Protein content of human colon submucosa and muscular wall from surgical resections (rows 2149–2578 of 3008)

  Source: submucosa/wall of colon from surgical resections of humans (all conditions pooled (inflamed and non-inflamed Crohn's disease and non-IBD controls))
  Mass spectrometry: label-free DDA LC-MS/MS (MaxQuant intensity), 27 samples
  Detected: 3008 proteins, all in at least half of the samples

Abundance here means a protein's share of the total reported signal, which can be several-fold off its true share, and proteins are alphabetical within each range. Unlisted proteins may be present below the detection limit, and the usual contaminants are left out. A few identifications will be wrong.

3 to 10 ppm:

| gene | protein |
| --- | --- |
| ABHD16A | Phosphatidylserine lipase ABHD16A |
| ACAD9 | Complex I assembly factor ACAD9, mitochondrial |
| ACAP2 | Arf-GAP with coiled-coil, ANK repeat and PH domain-containing protein 2 |
| ACOT7 | Cytosolic acyl coenzyme A thioester hydrolase |
| ACTL6A/ACTL6B | Actin-like protein 6A |
| ACTR1B | Beta-centractin |
| ACYP1 | Acylphosphatase-1 |
| ADAR | Double-stranded RNA-specific adenosine deaminase |
| ADH1C | Alcohol dehydrogenase 1C |
| AGPAT1 | 1-acyl-sn-glycerol-3-phosphate acyltransferase alpha |
| AIMP2 | Aminoacyl tRNA synthase complex-interacting multifunctional protein 2 |
| ALDOB | Fructose-bisphosphate aldolase B |
| ANKRD44 | Serine/threonine-protein phosphatase 6 regulatory ankyrin repeat subunit B |
| APOBR | Apolipoprotein B receptor |
| APOM | Apolipoprotein M |
| APP | Amyloid-beta precursor protein |
| ARHGAP10 | Rho GTPase-activating protein 10 |
| ARHGAP25 | Rho GTPase-activating protein 25 |
| ARIH1 | E3 ubiquitin-protein ligase ARIH1 |
| ARL1 | ADP-ribosylation factor-like protein 1 |
| ARMC10 | Armadillo repeat-containing protein 10 |
| ATP2B1/ATP2B2 | Plasma membrane calcium-transporting ATPase 1 |
| ATP6V1C1 | V-type proton ATPase subunit C 1 |
| ATP6V1F | V-type proton ATPase subunit F |
| ATXN2L | Ataxin-2-like protein |
| BAG1 | BAG family molecular chaperone regulator 1 |
| BAG6 | Large proline-rich protein BAG6 |
| BAHCC1 | BAH and coiled-coil domain-containing protein 1 |
| BCHE | Cholinesterase |
| BCLAF1 | Bcl-2-associated transcription factor 1 |
| BICD2 | Protein bicaudal D homolog 2 |
| BIN2 | Bridging integrator 2 |
| BZW2 | eIF5-mimic protein 1 |
| C2 | Complement C2 |
| C8G | Complement component C8 gamma chain |
| CALB2 | Calretinin |
| CARHSP1 | Calcium-regulated heat-stable protein 1 |
| CASP3 | Caspase-3 |
| CAV2 | Caveolin-2 |
| CCDC22 | Coiled-coil domain-containing protein 22 |
| CD63 | CD63 antigen |
| CDH17 | Cadherin-17 |
| CDH19 | Cadherin-19 |
| CDKN2C | Cyclin-dependent kinase 4 inhibitor C |
| CFD | Complement factor D |
| CHCHD4 | Mitochondrial intermembrane space import and assembly protein 40 |
| CHGA | Chromogranin-A |
| CHMP1A | Charged multivesicular body protein 1a |
| CHMP3 | Charged multivesicular body protein 3 |
| CHRM2 | Muscarinic acetylcholine receptor M2 |
| CNPY4 | Protein canopy homolog 4 |
| CNTN1 | Contactin-1 |
| COASY | Bifunctional coenzyme A synthase |
| COMMD3 | COMM domain-containing protein 3 |
| COPS3 | COP9 signalosome complex subunit 3 |
| COPZ1 | Coatomer subunit zeta-1 |
| COQ7 | NADPH-dependent 3-demethoxyubiquinone 3-hydroxylase, mitochondrial |
| COX20 | Cytochrome c oxidase assembly protein COX20, mitochondrial |
| COX6A1 | Cytochrome c oxidase subunit 6A1, mitochondrial |
| CPVL | Probable serine carboxypeptidase CPVL |
| CRAT | Carnitine O-acetyltransferase |
| CREB1/ATF1 | Cyclic AMP-responsive element-binding protein 1 |
| CRELD1 | Protein disulfide isomerase CRELD1 |
| CRELD2 | Protein disulfide isomerase CRELD2 |
| CRMP1 | Dihydropyrimidinase-related protein 1 |
| CSK | Tyrosine-protein kinase CSK |
| CSNK1A1/CSNK1A1L | Casein kinase I isoform alpha |
| CSNK2A3/CSNK2A1 | Casein kinase II subunit alpha 3 |
| CSNK2B | Casein kinase II subunit beta |
| CTSH | Pro-cathepsin H |
| CUL5 | Cullin-5 |
| CYGB | Cytoglobin |
| DBT | Lipoamide acyltransferase component of branched-chain alpha-keto acid dehydrogenase complex, mitochondrial |
| DCTPP1 | dCTP pyrophosphatase 1 |
| DDX18 | ATP-dependent RNA helicase DDX18 |
| DDX42 | ATP-dependent RNA helicase DDX42 |
| DDX46 | Probable ATP-dependent RNA helicase DDX46 |
| DEF6 | Differentially expressed in FDCP 6 homolog |
| DHRS1 | Dehydrogenase/reductase SDR family member 1 |
| DLGAP4 | Disks large-associated protein 4 |
| DNAJC11 | DnaJ homolog subfamily C member 11 |
| DPP4 | Dipeptidyl peptidase 4 |
| DPP6 | A-type potassium channel modulatory protein DPP6 |
| DPY30 | Protein dpy-30 homolog |
| DPYSL4 | Dihydropyrimidinase-related protein 4 |
| DYNLT1 | Dynein light chain Tctex-type 1 |
| ECPAS | Proteasome adapter and scaffold protein ECM29 |
| EIF2AK2 | Interferon-induced, double-stranded RNA-activated protein kinase |
| EIF3M | Eukaryotic translation initiation factor 3 subunit M |
| ELMO1 | Engulfment and cell motility protein 1 |
| EMC1 | ER membrane protein complex subunit 1 |
| ENPEP | Glutamyl aminopeptidase |
| EPB41L1 | Band 4.1-like protein 1 |
| EPS15 | Epidermal growth factor receptor substrate 15 |
| ERGIC3 | Endoplasmic reticulum-Golgi intermediate compartment protein 3 |
| EXOC3 | Exocyst complex component 3 |
| F9 | Coagulation factor IX |
| FAM107B | Protein FAM107B |
| FAM234A | Protein FAM234A |
| FAM3C | Protein FAM3C |
| FBLN2 | Fibulin-2 |
| FBP1 | Fructose-1,6-bisphosphatase 1 |
| FCGRT | IgG receptor FcRn large subunit p51 |
| FHL3 | Four and a half LIM domains protein 3 |
| FILIP1 | Filamin-A-interacting protein 1 |
| FKBP10 | Peptidyl-prolyl cis-trans isomerase FKBP10 |
| FKBP9 | Peptidyl-prolyl cis-trans isomerase FKBP9 |
| FMOD | Fibromodulin |
| FUCA1 | Tissue alpha-L-fucosidase |
| GALT | Galactose-1-phosphate uridylyltransferase |
| GCA | Grancalcin |
| GGH | Gamma-glutamyl hydrolase |
| GIT2 | ARF GTPase-activating protein GIT2 |
| GNL1 | Guanine nucleotide-binding protein-like 1 |
| GOLGA2 | Golgin subfamily A member 2 |
| GOLPH3 | Golgi phosphoprotein 3 |
| GPC6 | Glypican-6 |
| GSTT2B/GSTT2 | Glutathione S-transferase theta-2B |
| GUCY1B1 | Guanylate cyclase soluble subunit beta-1 |
| H6PD | GDH/6PGL endoplasmic bifunctional protein |
| HABP2 | Factor VII-activating protease |
| HINT3 | Adenosine 5'-monophosphoramidase HINT3 |
| HMBS | Porphobilinogen deaminase |
| HMGN5 | High mobility group nucleosome-binding domain-containing protein 5 |
| HNRNPA0 | Heterogeneous nuclear ribonucleoprotein A0 |
| HNRNPH2 | Heterogeneous nuclear ribonucleoprotein H2 |
| HOPX | Homeodomain-only protein |
| HPR | Haptoglobin-related protein |
| HSBP1 | Heat shock factor-binding protein 1 |
| HSP90AA4P | Putative heat shock protein HSP 90-alpha A4 |
| HSPA4L | Heat shock 70 kDa protein 4L |
| HTRA2 | Serine protease HTRA2, mitochondrial |
| HYI | Putative hydroxypyruvate isomerase |
| IDH3G | Isocitrate dehydrogenase [NAD] subunit gamma, mitochondrial |
| IGBP1 | Immunoglobulin-binding protein 1 |
| IGF2R | Cation-independent mannose-6-phosphate receptor |
| IGFALS | Insulin-like growth factor-binding protein complex acid labile subunit |
| IGHV1-2 | Immunoglobulin heavy variable 1-2 |
| IGKV1-39 | Immunoglobulin kappa variable 1-39 |
| ILVBL | 2-hydroxyacyl-CoA lyase 2 |
| IMPDH1 | Inosine-5'-monophosphate dehydrogenase 1 |
| ISLR | Immunoglobulin superfamily containing leucine-rich repeat protein |
| ISOC2 | Isochorismatase domain-containing protein 2 |
| ISYNA1 | Inositol-3-phosphate synthase 1 |
| ITGA2 | Integrin alpha-2 |
| ITGB4 | Integrin beta-4 |
| ITPA | Inosine triphosphate pyrophosphatase |
| ITPKB | Inositol-trisphosphate 3-kinase B |
| JCAD | Junctional cadherin 5-associated protein |
| JUP | Junction plakoglobin |
| KBTBD11 | Kelch repeat and BTB domain-containing protein 11 |
| KIF13A | Kinesin-like protein KIF13A |
| KPNA1 | Importin subunit alpha-5 |
| KPNA3 | Importin subunit alpha-4 |
| LAMA2 | Laminin subunit alpha-2 |
| LAMTOR5 | Ragulator complex protein LAMTOR5 |
| LANCL2 | LanC-like protein 2 |
| LARS1 | Leucine--tRNA ligase, cytoplasmic |
| LBP | Lipopolysaccharide-binding protein |
| LBR | Delta(14)-sterol reductase LBR |
| LPA | Apolipoprotein(a) |
| LPCAT2 | Lysophosphatidylcholine acyltransferase 2 |
| LPCAT3 | Lysophospholipid acyltransferase 5 |
| LSS | Lanosterol synthase |
| LUC7L3 | Luc7-like protein 3 |
| LXN | Latexin |
| LYPLA2 | Acyl-protein thioesterase 2 |
| MACROD1 | ADP-ribose glycohydrolase MACROD1 |
| MAGI1 | Membrane-associated guanylate kinase, WW and PDZ domain-containing protein 1 |
| MAGOHB | Protein mago nashi homolog 2 |
| MAP1S | Microtubule-associated protein 1S |
| MAPRE2 | Microtubule-associated protein RP/EB family member 2 |
| MBNL1/MBNL2 | Muscleblind-like protein 1 |
| MCCC1 | Methylcrotonoyl-CoA carboxylase subunit alpha, mitochondrial |
| MCCC2 | Methylcrotonoyl-CoA carboxylase beta chain, mitochondrial |
| MGMT | Methylated-DNA--protein-cysteine methyltransferase |
| MID1 | E3 ubiquitin-protein ligase Midline-1 |
| MMUT | Methylmalonyl-CoA mutase, mitochondrial |
| MOB2 | MOB kinase activator 2 |
| MPDU1 | Mannose-P-dolichol utilization defect 1 protein |
| MPI | Mannose-6-phosphate isomerase |
| MPP1 | 55 kDa erythrocyte membrane protein |
| MRI1 | Methylthioribose-1-phosphate isomerase |
| MRPL12 | Large ribosomal subunit protein bL12m |
| MSRB3 | Methionine-R-sulfoxide reductase B3 |
| MT-ND4 | NADH-ubiquinone oxidoreductase chain 4 |
| MX1 | Interferon-induced GTP-binding protein Mx1 |
| MYG1 | MYG1 exonuclease |
| NAA15 | N-alpha-acetyltransferase 15, NatA auxiliary subunit |
| NAA50 | N-alpha-acetyltransferase 50 |
| NCLN | BOS complex subunit NCLN |
| NDRG3 | Protein NDRG3 |
| NDUFA11 | NADH dehydrogenase [ubiquinone] 1 alpha subcomplex subunit 11 |
| NDUFB1 | NADH dehydrogenase [ubiquinone] 1 beta subcomplex subunit 1 |
| NDUFB6 | NADH dehydrogenase [ubiquinone] 1 beta subcomplex subunit 6 |
| NFIA/NFIX | Nuclear factor 1 A-type |
| NFKB1 | Nuclear factor NF-kappa-B p105 subunit |
| NFKB2 | Nuclear factor NF-kappa-B p100 subunit |
| NFS1 | Cysteine desulfurase |
| NHERF2 | Na(+)/H(+) exchange regulatory cofactor NHE-RF2 |
| NQO2 | Ribosyldihydronicotinamide dehydrogenase [quinone] |
| NT5DC1 | 5'-nucleotidase domain-containing protein 1 |
| NT5DC3 | 5'-nucleotidase domain-containing protein 3 |
| NUDCD3 | NudC domain-containing protein 3 |
| NUDT3 | Diphosphoinositol polyphosphate phosphohydrolase 1 |
| OGA | Protein O-GlcNAcase |
| OGFR | Opioid growth factor receptor |
| OSTF1 | Osteoclast-stimulating factor 1 |
| OXR1 | Oxidation resistance protein 1 |
| P4HA2 | Prolyl 4-hydroxylase subunit alpha-2 |
| PACS1 | Phosphofurin acidic cluster sorting protein 1 |
| PAK1 | Serine/threonine-protein kinase PAK 1 |
| PCNP | PEST proteolytic signal-containing nuclear protein |
| PDLIM2 | PDZ and LIM domain protein 2 |
| PFDN1 | Prefoldin subunit 1 |
| PGP | Glycerol-3-phosphate phosphatase |
| PIK3R1 | Phosphatidylinositol 3-kinase regulatory subunit alpha |
| PIP4K2B | Phosphatidylinositol 5-phosphate 4-kinase type-2 beta |
| PLCD1 | 1-phosphatidylinositol 4,5-bisphosphate phosphodiesterase delta-1 |
| PLCG2 | 1-phosphatidylinositol 4,5-bisphosphate phosphodiesterase gamma-2 |
| PLS1 | Plastin-1 |
| PMPCB | Mitochondrial-processing peptidase subunit beta |
| PNN | Pinin |
| PODN | Podocan |
| POLR2B | DNA-directed RNA polymerase II subunit RPB2 |
| POLR2H | DNA-directed RNA polymerases I, II, and III subunit RPABC3 |
| PON2 | Serum paraoxonase/arylesterase 2 |
| PPCS | Phosphopantothenate--cysteine ligase |
| PPIH | Peptidyl-prolyl cis-trans isomerase H |
| PPME1 | Protein phosphatase methylesterase 1 |
| PPP1CA | Serine/threonine-protein phosphatase PP1-alpha catalytic subunit |
| PPP3CB | Serine/threonine-protein phosphatase 2B catalytic subunit beta isoform |
| PPP6R1 | Serine/threonine-protein phosphatase 6 regulatory subunit 1 |
| PPP6R3 | Serine/threonine-protein phosphatase 6 regulatory subunit 3 |
| PRG2 | Bone marrow proteoglycan |
| PRKAA1 | 5'-AMP-activated protein kinase catalytic subunit alpha-1 |
| PRPF31 | U4/U6 small nuclear ribonucleoprotein Prp31 |
| PRR14L | Protein PRR14L |
| PRRC2C | Protein PRRC2C |
| PSMD4 | 26S proteasome non-ATPase regulatory subunit 4 |
| PSPC1 | Paraspeckle component 1 |
| PTBP2 | Polypyrimidine tract-binding protein 2 |
| PTPN23 | Tyrosine-protein phosphatase non-receptor type 23 |
| PYM1 | Partner of Y14 and mago |
| PZP | Pregnancy zone protein |
| QSOX1 | Sulfhydryl oxidase 1 |
| RAB12 | Ras-related protein Rab-12 |
| RAB3GAP2 | Rab3 GTPase-activating protein non-catalytic subunit |
| RABL6 | Rab-like protein 6 |
| RAP1B/RAP1BL | Ras-related protein Rap-1b |
| RBBP7 | Histone-binding protein RBBP7 |
| RBBP9 | Serine hydrolase RBBP9 |
| RBM39 | RNA-binding protein 39 |
| RBM4/RBM4B | RNA-binding protein 4 |
| RBPMS | RNA-binding protein with multiple splicing |
| RBX1 | E3 ubiquitin-protein ligase RBX1 |
| RCC1 | Regulator of chromosome condensation |
| RENBP | N-acylglucosamine 2-epimerase |
| RHOC | Rho-related GTP-binding protein RhoC |
| RNASET2 | Ribonuclease T2 |
| ROR2 | Tyrosine-protein kinase transmembrane receptor ROR2 |
| RPE | Ribulose-phosphate 3-epimerase |
| RPL19 | Large ribosomal subunit protein eL19 |
| RPL29 | Large ribosomal subunit protein eL29 |
| RPL36AL/RPL36A | Ribosomal protein eL42-like |
| S100A14 | Protein S100-A14 |
| SART3 | Spliceosome associated factor 3, U4/U6 recycling protein |
| SBSPON | Somatomedin-B and thrombospondin type-1 domain-containing protein |
| SCG2 | Secretogranin-2 |
| SCO1 | Protein SCO1 homolog, mitochondrial |
| SCPEP1 | Retinoid-inducible serine carboxypeptidase |
| SCRN2 | Secernin-2 |
| SDC2 | Syndecan-2 |
| SDC3 | Syndecan-3 |
| SDCBP | Syntenin-1 |
| SDR39U1 | Epimerase family protein SDR39U1 |
| SEC23B | Protein transport protein Sec23B |
| SEC23IP | SEC23-interacting protein |
| SEC24D | Protein transport protein Sec24D |
| SEC62 | Translocation protein SEC62 |
| SELENOF | Selenoprotein F |
| SELENOP | Selenoprotein P |
| SELENOW | Selenoprotein W |
| SEPTIN5 | Septin-5 |
| SF3A2 | Splicing factor 3A subunit 2 |
| SGCB | Beta-sarcoglycan |
| SH3PXD2B | SH3 and PX domain-containing protein 2B |
| SHPK | Sedoheptulokinase |
| SHTN1 | Shootin-1 |
| SIRT2 | NAD-dependent protein deacetylase sirtuin-2 |
| SLC25A13 | Electrogenic aspartate/glutamate antiporter SLC25A13, mitochondrial |
| SMAD3 | Mothers against decapentaplegic homolog 3 |
| SMARCE1 | SWI/SNF-related matrix-associated actin-dependent regulator of chromatin subfamily E member 1 |
| SMIM20 | Small integral membrane protein 20 |
| SMYD1 | Histone-lysine N-methyltransferase SMYD1 |
| SNAP29 | Synaptosomal-associated protein 29 |
| SNRNP70 | U1 small nuclear ribonucleoprotein 70 kDa |
| SNTB1 | Beta-1-syntrophin |
| SNX18 | Sorting nexin-18 |
| SPARCL1 | SPARC-like protein 1 |
| SPEG | Striated muscle preferentially expressed protein kinase |
| SRP54 | Signal recognition particle subunit SRP54 |
| SSC5D | Soluble scavenger receptor cysteine-rich domain-containing protein SSC5D |
| STBD1 | Starch-binding domain-containing protein 1 |
| STEAP4 | Metalloreductase STEAP4 |
| STK10 | Serine/threonine-protein kinase 10 |
| STK38L | Serine/threonine-protein kinase 38-like |
| STK39 | STE20/SPS1-related proline-alanine-rich protein kinase |
| SULT1A4/SULT1A3 | Sulfotransferase 1A4 |
| SUPT16H | FACT complex subunit SPT16 |
| SYNGR3 | Synaptogyrin-3 |
| TAGLN3 | Transgelin-3 |
| TBC1D1 | TBC1 domain family member 1 |
| TBC1D17 | TBC1 domain family member 17 |
| TBL2 | Transducin beta-like protein 2 |
| TFRC | Transferrin receptor protein 1 |
| THOP1 | Thimet oligopeptidase |
| THYN1 | Thymocyte nuclear protein 1 |
| TIAL1 | Nucleolysin TIAR |
| TIMM8A | Mitochondrial import inner membrane translocase subunit Tim8 A |
| TINAGL1 | Tubulointerstitial nephritis antigen-like |
| TIPRL | TIP41-like protein |
| TMBIM1 | Protein lifeguard 3 |
| TMEM33 | Transmembrane protein 33 |
| TMEM35A | Novel acetylcholine receptor chaperone |
| TMUB1 | Transmembrane and ubiquitin-like domain-containing protein 1 |
| TOM1 | Target of Myb1 membrane trafficking protein |
| TOMM6 | Mitochondrial import receptor subunit TOM6 homolog |
| TP53I11 | Tumor protein p53-inducible protein 11 |
| TRIP11 | Thyroid receptor-interacting protein 11 |
| TRIP6 | Thyroid receptor-interacting protein 6 |
| TSC22D1 | TSC22 domain family protein 1 |
| TSFM | Elongation factor Ts, mitochondrial |
| TSNAX | Translin-associated protein X |
| TSPAN8 | Tetraspanin-8 |
| TSTD1 | Thiosulfate:glutathione sulfurtransferase |
| TTLL12 | Tubulin--tyrosine ligase-like protein 12 |
| TTN | Titin |
| TXNDC12 | Thioredoxin domain-containing protein 12 |
| UBE2Z | Ubiquitin-conjugating enzyme E2 Z |
| UBLCP1 | Ubiquitin-like domain-containing CTD phosphatase 1 |
| UBQLN4 | Ubiquilin-4 |
| UBXN6 | UBX domain-containing protein 6 |
| USP15 | Ubiquitin carboxyl-terminal hydrolase 15 |
| VAMP2 | Vesicle-associated membrane protein 2 |
| VIL1 | Villin-1 |
| VPS25 | Vacuolar protein-sorting-associated protein 25 |
| VPS26B | Vacuolar protein sorting-associated protein 26B |
| VPS4A | Vacuolar protein sorting-associated protein 4A |
| WASL | Actin nucleation-promoting factor WASL |
| WIZ | Protein Wiz |
| XRN2 | 5'-3' exoribonuclease 2 |
| YES1 | Tyrosine-protein kinase Yes |
| ZG16 | Zymogen granule membrane protein 16 |
| ZNF512 | Zinc finger protein 512 |

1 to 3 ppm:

| gene | name |
| --- | --- |
| ACACB | Acetyl-CoA carboxylase 2 |
| AGO1/AGO4 | Protein argonaute-1 |
| AGRN | Agrin |
| ALOX5 | Polyunsaturated fatty acid 5-lipoxygenase |
| AP3M1 | AP-3 complex subunit mu-1 |
| ATAD3A | ATPase family AAA domain-containing protein 3A |
| BDH1 | D-beta-hydroxybutyrate dehydrogenase, mitochondrial |
| BIN3 | Bridging integrator 3 |
| BPI | Bactericidal permeability-increasing protein |
| CELA3A | Chymotrypsin-like elastase family member 3A |
| CFP | Properdin |
| COL5A1 | Collagen alpha-1(V) chain |
| COPS6 | COP9 signalosome complex subunit 6 |
| CUL4B | Cullin-4B |
| DERA | Deoxyribose-phosphate aldolase |
| DNAJB5 | DnaJ homolog subfamily B member 5 |
| DOCK2 | Dedicator of cytokinesis protein 2 |
| EFEMP2 | EGF-containing fibulin-like extracellular matrix protein 2 |
| EIF2B2 | Translation initiation factor eIF2B subunit beta |
| EXOC1 | Exocyst complex component 1 |
| GOLIM4 | Golgi integral membrane protein 4 |
| GPT2 | Alanine aminotransferase 2 |
| IDE | Insulin-degrading enzyme |
| ISCU | Iron-sulfur cluster assembly enzyme ISCU |
| ITLN1 | Intelectin-1 |
| ITPK1 | Inositol-tetrakisphosphate 1-kinase |
| KYAT3 | Kynurenine--oxoglutarate transaminase 3 |
| LGALS9 | Galectin-9 |
| LYN | Tyrosine-protein kinase Lyn |
| MOCS2 | Molybdopterin synthase sulfur carrier subunit |
| MSRA | Mitochondrial peptide methionine sulfoxide reductase |
| MTX1 | Metaxin-1 |
| MYH6/MYH7/MYH4/… | Myosin-6 |
| MYO5A | Unconventional myosin-Va |
| MYO6 | Unconventional myosin-VI |
| NAGA | Alpha-N-acetylgalactosaminidase |
| NCSTN | Nicastrin |
| NDE1/NDEL1 | Nuclear distribution protein nudE homolog 1 |
| NDUFAF2 | NADH dehydrogenase [ubiquinone] 1 alpha subcomplex assembly factor 2 |
| NIPSNAP1 | Protein NipSnap homolog 1 |
| NOLC1 | Nucleolar and coiled-body phosphoprotein 1 |
| NPLOC4 | Nuclear protein localization protein 4 homolog |
| OAT | Ornithine aminotransferase, mitochondrial |
| P3H1 | Prolyl 3-hydroxylase 1 |
| PCYT1A | Choline-phosphate cytidylyltransferase A |
| PDE3A | cGMP-inhibited 3',5'-cyclic phosphodiesterase 3A |
| PDPR | Pyruvate dehydrogenase phosphatase regulatory subunit, mitochondrial |
| PGM2L1 | Glucose 1,6-bisphosphate synthase |
| PIP4K2C | Phosphatidylinositol 5-phosphate 4-kinase type-2 gamma |
| PLEKHO1 | Pleckstrin homology domain-containing family O member 1 |
| PLP1 | Myelin proteolipid protein |
| PPP1R21 | Protein phosphatase 1 regulatory subunit 21 |
| PRAF2 | PRA1 family protein 2 |
| PRPF6 | Pre-mRNA-processing factor 6 |
| PSPH | Phosphoserine phosphatase |
| QTRT1 | Queuine tRNA-ribosyltransferase catalytic subunit 1 |
| RAB34 | Ras-related protein Rab-34 |
| RDH14 | Retinol dehydrogenase 14 |
| RIGI | Antiviral innate immune response receptor RIG-I |
| RMDN3 | Regulator of microtubule dynamics protein 3 |
| RPRD1B | Regulation of nuclear pre-mRNA domain-containing protein 1B |
| SEC16A | Protein transport protein Sec16A |
| SERPINA7 | Thyroxine-binding globulin |
| SIPA1 | Signal-induced proliferation-associated protein 1 |
| SLC2A1 | Solute carrier family 2, facilitated glucose transporter member 1 |
| SLC2A4 | Solute carrier family 2, facilitated glucose transporter member 4 |
| SMU1 | WD40 repeat-containing protein SMU1 |
| STK26 | Serine/threonine-protein kinase 26 |
| STXBP2 | Syntaxin-binding protein 2 |
| TJP2 | Tight junction protein 2 |
| TNFAIP2 | Tumor necrosis factor alpha-induced protein 2 |
| TRMT112 | Multifunctional methyltransferase subunit TRM112-like protein |
| UBE4A | Ubiquitin conjugation factor E4 A |
| UCHL5 | Ubiquitin carboxyl-terminal hydrolase isozyme L5 |
| WIPF1 | WAS/WASL-interacting protein family member 1 |